**Plasmodium falciparum PF3D7_1466300, 26S proteasome regulatory subunit RPN2, putative [Q8IKH3]**

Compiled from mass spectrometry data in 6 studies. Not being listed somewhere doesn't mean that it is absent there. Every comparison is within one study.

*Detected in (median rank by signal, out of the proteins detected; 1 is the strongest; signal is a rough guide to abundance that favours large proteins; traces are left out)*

- cultured cells (Plasmodium falciparum with Homo sapiens): no. 170 of 2500 (1 study)
- asexual blood stage (Plasmodium falciparum with Homo sapiens): no. 410 of 5900 (1 study)
- stage V gametocytes: no. 290 of 2300 (1 study)
- cultured cells: no. 490 of 3800 (2 studies)
- gametocytes: no. 630 of 4300 (1 study)

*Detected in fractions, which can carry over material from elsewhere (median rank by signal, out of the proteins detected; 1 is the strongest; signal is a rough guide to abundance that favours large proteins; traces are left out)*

- gametocytes, 25-35% sucrose fraction: no. 370 of 1600 (1 study)